# Rabaptin-5-associated exchange factor for Rab5 (Rabex-5), Drosophila melanogaster [Q9W0H9]

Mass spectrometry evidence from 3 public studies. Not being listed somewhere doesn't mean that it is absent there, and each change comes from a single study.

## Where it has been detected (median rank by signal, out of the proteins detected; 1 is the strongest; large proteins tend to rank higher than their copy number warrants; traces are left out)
S2R+ cells  no. 1900 of 4200 (1 study)
prepupa  no. 4100 of 6900 (1 study)

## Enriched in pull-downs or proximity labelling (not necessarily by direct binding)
MIM-Emerald pull-down vs yw control pull-down, in anti-GFP pull-downs from salivary glands of third instar Drosophila melanogaster larvae: quantified only in MIM-Emerald (n=4)